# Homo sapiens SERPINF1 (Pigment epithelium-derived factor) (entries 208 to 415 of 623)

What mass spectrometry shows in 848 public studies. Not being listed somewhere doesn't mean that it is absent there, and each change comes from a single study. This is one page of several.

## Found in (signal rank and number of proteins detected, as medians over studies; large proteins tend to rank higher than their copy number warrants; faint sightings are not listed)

- interventricular septum: rank 2000 of 5400 (1 study)
- liver: rank 1900 of 4800 (17 studies, middle half 1500 to 2400)
- Hs 766T cells: rank 1300 of 2100 (1 study)
- nasal epithelium ALI culture (Homo sapiens with Severe acute respiratory syndrome coronavirus 2): rank 1800 of 4300 (1 study)
- appendix: rank 1200 of 2000 (1 study)
- 786-O cells: rank 1300 of 2200 (1 study)
- tumor-associated macrophages: rank 1900 of 4700 (2 studies, 1100 to 2700)
- metastatic pancreatic ductal adenocarcinoma tumor: rank 2400 of 7000 (1 study)
- occipital artery: rank 1900 of 4200 (1 study)
- Burkitt lymphoma tumor: rank 2000 of 4900 (1 study)
- coronary artery smooth muscle cells: rank 1700 of 3400 (1 study)
- temporal cortex: rank 2200 of 5300 (1 study)
- MEL202 R625G-DEG cells: rank 2600 of 7900 (1 study)
- endometrium: rank 1900 of 4000 (1 study)
- frontal cortex: rank 2100 of 5100 (2 studies, 1800 to 2500)
- tonsil: rank 1800 of 3600 (2 studies, 520 to 3100)
- sperm: rank 2200 of 5300 (2 studies, 830 to 3700)
- ileum: rank 1800 of 3500 (1 study)
- cerebral cortex: rank 2300 of 5500 (4 studies, 610 to 2900)
- monocyte-derived macrophages: rank 2400 of 5900 (3 studies, 84 to 3600)
- frontal lobe: rank 1700 of 3000 (1 study)
- jejunal mucosa: rank 2500 of 6400 (1 study)
- pelvis bone marrow: rank 2300 of 5500 (1 study)
- SUIT-2 cells: rank 1400 of 2100 (1 study)
- cardiac organoids: rank 1900 of 3700 (1 study)
- DLD-1 cells: rank 2800 of 7800 (2 studies, 2300 to 3300)
- HUVEC: rank 2400 of 5400 (2 studies, 2300 to 2500)
- HepG2 cells: rank 2600 of 6400 (18 studies, middle half 2100 to 3300)
- temporal artery: rank 2100 of 4200 (1 study)
- PC-3 cells: rank 2400 of 5500 (2 studies, 1800 to 3100)
- soleus muscle: rank 2300 of 4700 (2 studies, 1300 to 3300)
- Huh7 xenograft tumor (Homo sapiens with Mus musculus): rank 2200 of 4400 (1 study)
- brain: rank 2400 of 5100 (3 studies, 2300 to 3500)
- dorsolateral prefrontal cortex: rank 1800 of 2800 (1 study)
- meibomian gland carcinoma cells: rank 2100 of 3800 (1 study)
- skin tumor: rank 2800 of 6500 (1 study)
- olfactory bulb: rank 2000 of 3300 (1 study)
- Hep3B2.1-7 cells: rank 2900 of 6600 (1 study)
- hTERT RPE-1 cells: rank 2800 of 6100 (2 studies, 2000 to 3700)
- exocrine pancreas: rank 2800 of 5800 (2 studies, 2300 to 3200)
- UPMD2 cells: rank 2000 of 3200 (1 study)
- primary hepatocytes: rank 2700 of 5400 (2 studies, 2500 to 2800)
- NCI-H660 cells: rank 3600 of 9500 (1 study)
- platelets: rank 2200 of 3500 (3 studies)
- spleen: rank 2100 of 3200 (1 study)
- Ewing sarcoma xenograft tumors (Homo sapiens with Mus musculus): rank 2800 of 5600 (1 study)
- brain organoids (Homo sapiens with Oropouche virus): rank 2700 of 5200 (1 study)
- testis: rank 2400 of 3900 (2 studies, 1200 to 3500)
- hepatocytes: rank 2700 of 5100 (3 studies, 2000 to 3100)
- pancreatic cancer cells: rank 2900 of 5900 (2 studies, 2100 to 3800)
- PEO1 cells: rank 3000 of 6300 (1 study)
- ECRF24 cells: rank 2200 of 3300 (1 study)
- MDA-MB-231 cells: rank 3700 of 9300 (3 studies, 2800 to 5900)
- JJN-3 cells: rank 3500 of 8400 (1 study)
- iPSC-derived macrophages: rank 3300 of 7200 (2 studies, 1100 to 5400)
- perirhinal cortex: rank 2700 of 4900 (1 study)
- entorhinal cortex: rank 2700 of 4800 (1 study)
- placental villi (Homo sapiens with Zika virus): rank 2200 of 3200 (1 study)
- hippocampus: rank 2600 of 4100 (2 studies)
- hippocampal graft (Homo sapiens with Mus musculus): rank 3500 of 7600 (1 study)
- Merkel cell carcinoma xenograft tumor (Homo sapiens with Mus musculus): rank 4300 of 11000 (1 study)
- brainstem: rank 2600 of 4000 (1 study)
- MIA PaCa-2 cells: rank 3500 of 7000 (1 study)
- iPS cells: rank 2700 of 4300 (1 study)
- AMO-1 cells: rank 3000 of 5300 (1 study)
- peripheral blood mononuclear cells: rank 3400 of 6600 (1 study)
- liver spheroids: rank 3200 of 5900 (1 study)
- white matter: rank 3100 of 5200 (2 studies, 2300 to 3800)
- Huh7 cells (Homo sapiens with SARS coronavirus): rank 3400 of 6500 (1 study)
- high-grade glioma: rank 2900 of 4600 (1 study)
- CA1 region of hippocampus: rank 3100 of 5300 (1 study)
- K562 cells: rank 3600 of 7200 (4 studies, 3200 to 4100)
- umbilical vein endothelial cells: rank 3500 of 6200 (2 studies, 3000 to 4000)
- THP-1 macrophages (Homo sapiens with Vaccinia virus): rank 3800 of 7200 (1 study)
- iPSC-derived microglia: rank 3700 of 6700 (2 studies, 3400 to 4000)
- pancreatic islets: rank 3800 of 6900 (1 study)
- HEK293 cells: rank 4000 of 7900 (4 studies, 3700 to 4400)
- stem cell-derived islets: rank 3200 of 4700 (1 study)
- VL-17A cells: rank 3700 of 6100 (1 study)
- HFFF-TERT fibroblasts (Homo sapiens with Human betaherpesvirus 5): rank 4000 of 7000 (2 studies, 3400 to 4500)
- THP-1 cells: rank 3700 of 6000 (2 studies, 2700 to 4600)
- NCI-H929 cells: rank 4400 of 8500 (1 study)
- cancer cell lines: rank 4100 of 7300 (1 study)
- dentate gyrus: rank 3400 of 4900 (1 study)
- Huh7 cells: rank 4400 of 8200 (5 studies, 3200 to 4500)
- Huh7 cells (Homo sapiens with Severe acute respiratory syndrome coronavirus 2): rank 4300 of 7600 (1 study)
- skin fibroblasts: rank 3700 of 5700 (3 studies, 1800 to 4800)
- luminal progenitor cells: rank 3800 of 5800 (1 study)
- synovial fibroblasts: rank 3900 of 6000 (1 study)
- A549 cells: rank 4100 of 6500 (1 study)
- HAP1 cells: rank 4400 of 7200 (3 studies, 3800 to 6400)
- SET-2 cells: rank 4000 of 5900 (1 study)
- BE(2)-C cells: rank 4500 of 7400 (1 study)
- mesenchymal stem cells: rank 4200 of 6300 (1 study)
- THP-1 macrophages: rank 4300 of 6300 (2 studies, 3800 to 4900)
- KCNR cells: rank 5100 of 8700 (1 study)
- OV231 cells: rank 4700 of 7200 (1 study)
- QBI-293 cells: rank 4600 of 7000 (1 study)
- SNU-423 cells: rank 4500 of 6600 (1 study)
- D283 Med cells: rank 5500 of 9600 (1 study)
- liver endothelial cells: rank 5300 of 8400 (1 study)
- Mast97 cells: rank 5400 of 8700 (1 study)
- NALM-6 cells: rank 5200 of 8100 (1 study)
- articular chondrocytes: rank 5000 of 7200 (1 study)
- BT-549 cells: rank 5200 of 7500 (1 study)
- OPM-2 cells: rank 5400 of 8100 (1 study)
- 293T cells (Homo sapiens with Severe acute respiratory syndrome coronavirus 2): rank 5300 of 7600 (1 study)
- 293T cells: rank 5300 of 7600 (1 study)
- embryoid bodies: rank 5900 of 9000 (1 study)
- endothelial colony forming cells: rank 5700 of 8300 (1 study)
- blood outgrowth endothelial cells: rank 5700 of 8300 (1 study)
- LS180 cells: rank 6700 of 11000 (1 study)
- SK-MEL-28 cells: rank 7400 of 11000 (1 study)

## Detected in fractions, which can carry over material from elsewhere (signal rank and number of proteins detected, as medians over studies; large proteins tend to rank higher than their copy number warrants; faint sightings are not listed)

- aqueous humor, depleted of abundant proteins: rank 1 of 530 (1 study)
- HEK293T cells, culture medium: rank 3 of 1600 (1 study)
- vitreous humor, depleted of abundant proteins: rank 2 of 210 (1 study)
- myotubes, culture medium: rank 11 of 2500 (1 study)
- adipose-derived stem cells, culture medium: rank 6 of 700 (1 study)
- adipocytes, culture medium: rank 11 of 1600 (1 study)
- cerebrospinal fluid, bead-enriched fraction: rank 9 of 880 (1 study)
- dental pulp stem cells, culture medium: rank 18 of 2300 (1 study)
- nasal epithelial cells, mucus: rank 26 of 4000 (1 study)
- cerebrospinal fluid, depleted of abundant proteins: rank 12 of 730 (4 studies, 5 to 26)
- HepG2 cells, culture medium: rank 16 of 1100 (1 study)
- amniotic fluid, depleted of abundant proteins (Homo sapiens with Human cytomegalovirus): rank 15 of 960 (1 study)
- iPSC-derived cardiomyocytes, culture medium: rank 20 of 1500 (1 study)
- brain microvascular endothelial cells, extracellular vesicles: rank 28 of 2200 (2 studies, 6 to 51)
- bronchial epithelial cells, mucus: rank 45 of 4000 (1 study)
- HEK293 cells, culture medium: rank 34 of 1900 (2 studies, 29 to 39)
- pericardial fluid, depleted of abundant proteins: rank 16 of 380 (1 study)
- stem cells from human exfoliated deciduous teeth, culture medium: rank 39 of 2100 (1 study)
- MIA PaCa-2 cells, culture medium: rank 43 of 2500 (3 studies, 5 to 180)
- mesenchymal stromal cells, extracellular vesicles: rank 45 of 2200 (1 study)
- glioblastoma cells, culture medium: rank 49 of 2300 (1 study)
- adipose-derived mesenchymal stromal cells, culture medium: rank 30 of 870 (4 studies, 16 to 63)
- Huh7 cells, culture medium: rank 45 of 1400 (1 study)
- HCC4018 cells, culture medium: rank 46 of 1500 (1 study)
- neuroblastoma tumoroids, culture medium: rank 43 of 1200 (1 study)
- bronchial epithelial cells, apical secretome: rank 30 of 500 (1 study)
- blood plasma, bead-enriched proteins: rank 25 of 240 (1 study)
- kidney machine perfusate, depleted of abundant proteins: rank 42 of 600 (1 study)
- adipose-derived mesenchymal stem cells, culture medium: rank 29 of 270 (1 study)
- bone marrow mesenchymal stromal cells, culture medium: rank 60 of 1100 (2 studies, 35 to 85)
- umbilical vein endothelial cells, culture medium: rank 21 of 120 (1 study)
- cerebral organoids, culture medium: rank 17 of 79 (1 study)
- ascites, depleted of abundant proteins: rank 41 of 420 (1 study)
- synovial fluid, depleted of abundant proteins: rank 39 of 350 (1 study)
- cerebrospinal fluid, extracellular vesicles: rank 75 of 1300 (1 study)
- musculoskeletal amyloidoma, Congo red-positive regions: rank 34 of 260 (1 study)
- 3D bone model, culture medium: rank 100 of 2300 (1 study)
- metastatic melanoma tissue, extracellular vesicles: rank 170 of 6000 (1 study)
- induced pluripotent stem cells, culture medium: rank 87 of 1600 (1 study)
- SW480 cells, culture medium: rank 130 of 3700 (2 studies, 77 to 190)
- JEG-3 cells, extracellular vesicles: rank 91 of 1600 (1 study)
- blood plasma, depleted of abundant proteins (Homo sapiens with Salmonella enterica): rank 43 of 350 (1 study)
- blood serum, pH 7 detergent phase fraction: rank 31 of 170 (1 study)
- cerebral organoids, extracellular vesicles: rank 88 of 1300 (1 study)
- MRC-5 cells, extracellular vesicles: rank 74 of 860 (2 studies, 47 to 100)
- blood plasma, depleted of abundant proteins: rank 57 of 510 (35 studies, middle half 49 to 68)
- NB-19 cells, culture medium: rank 72 of 750 (1 study)
- Man-13 embryonic stem cells, culture medium: rank 130 of 2300 (1 study)
- blood plasma, HDL: rank 40 of 200 (1 study)
- blood serum, depleted of abundant proteins: rank 63 of 440 (17 studies, middle half 53 to 82)
- iPSC-derived astrocytes, culture medium: rank 170 of 3100 (1 study)
- tumoroids, culture medium: rank 84 of 760 (1 study)
- ASC52telo cells, extracellular vesicles: rank 190 of 3700 (1 study)
- bone marrow mesenchymal stem cells, culture medium: rank 87 of 760 (2 studies, 33 to 140)
- MDA-MB-231 cells, culture medium: rank 140 of 2000 (3 studies, 21 to 360)
- osteochondral explant culture medium, culture medium: rank 68 of 450 (1 study)
- mesenchymal stromal cells, culture medium: rank 40 of 150 (1 study)
- Wharton's jelly mesenchymal stem cells, culture medium: rank 36 of 120 (1 study)
- blood serum, pH 7 aqueous phase fraction: rank 43 of 170 (1 study)
- atherosclerotic plaque, culture medium: rank 72 of 470 (1 study)
- hBMSC-TERT cells, culture medium: rank 45 of 180 (1 study)
- cancer-associated fibroblasts, culture medium: rank 170 of 2300 (2 studies, 94 to 240)
- blood, depleted of abundant proteins: rank 95 of 710 (1 study)
- blood serum, pH 11 detergent phase fraction: rank 46 of 160 (1 study)
- skin, cellular extract: rank 150 of 1500 (1 study)
- blood serum, extracellular vesicles: rank 94 of 580 (2 studies, 82 to 100)
- dermis, salt-extractable matrix: rank 98 of 640 (1 study)
- amniotic mesenchymal stem cells, culture medium: rank 120 of 970 (1 study)
- Kelly cells, culture medium: rank 110 of 690 (1 study)
- aorta, heparin cation exchange peak: rank 180 of 1900 (1 study)
- blood serum, extracellular vesicles (Homo sapiens with Mycobacterium tuberculosis): rank 83 of 390 (1 study)
- dermal fibroblasts, culture medium: rank 160 of 1500 (2 studies, 18 to 310)
- fibroblasts, culture medium: rank 110 of 620 (1 study)
- iPSC-derived cardiac fibroblast matrix, decellularized extracellular matrix: rank 330 of 5700 (1 study)
- JEG-3 cells, extracellular vesicles (Homo sapiens with Zika virus): rank 170 of 1600 (1 study)
- bronchoalveolar lavage fluid, depleted of abundant proteins: rank 150 of 1200 (2 studies, 44 to 260)
- wound fluid, peptide fraction (<30 kDa filtrate): rank 130 of 840 (1 study)
- endometrial stromal cells, culture medium: rank 110 of 620 (1 study)
- amniotic epithelial cells, culture medium: rank 130 of 890 (1 study)
- amniotic fluid, extracellular vesicles: rank 260 of 3400 (3 studies, 100 to 370)
- blood plasma, extracellular vesicles: rank 140 of 870 (4 studies, 50 to 660)
- spinal microtissues, culture medium: rank 140 of 830 (1 study)
- placenta, culture medium: rank 100 of 360 (1 study)
- urine, extracellular vesicles: rank 200 of 1400 (6 studies, 100 to 270)
- MDA-MB-231 cells, extracellular vesicles: rank 240 of 2000 (1 study)
- aortic valve, core matrisome extract: rank 140 of 740 (1 study)
- pancreatic cancer cell lines, culture medium: rank 370 of 4100 (1 study)
- pancreatic stellate cells, culture medium: rank 260 of 2100 (1 study)
- leukocyte- and platelet-rich fibrin, culture medium: rank 180 of 900 (1 study)
- aorta, whole extract: rank 210 of 1200 (1 study)
- aorta, anion exchange late peak: rank 220 of 1200 (1 study)
- mesenchymal stem cells, culture medium: rank 200 of 950 (1 study)
- THP-1 macrophages, culture medium: rank 230 of 1200 (1 study)
- retina, lysis buffer extract: rank 440 of 4400 (1 study)
- THP-1 cells, culture medium: rank 300 of 2000 (1 study)